Fjoh_2321, OmpA/MotB domain protein in Flavobacterium johnsoniae

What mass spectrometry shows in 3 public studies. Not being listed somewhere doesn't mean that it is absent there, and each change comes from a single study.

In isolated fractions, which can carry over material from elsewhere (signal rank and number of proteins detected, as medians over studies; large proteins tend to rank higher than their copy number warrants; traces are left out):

- cultured cells, outer membrane  #150 of 1800 (1 study)
- cultured cells, membranes  #200 of 1800 (1 study)

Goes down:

- lolB1 deletion vs wild type — outer membrane fraction of Flavobacterium johnsoniae UW101 grown in CYE medium — 19× (n=5)
- BamA depletion (aTC removed 6 h) vs BamA induced (with aTC) — membranes of Flavobacterium johnsoniae UW101 bamA depletion strain grown in CYE medium — 16× (n=3)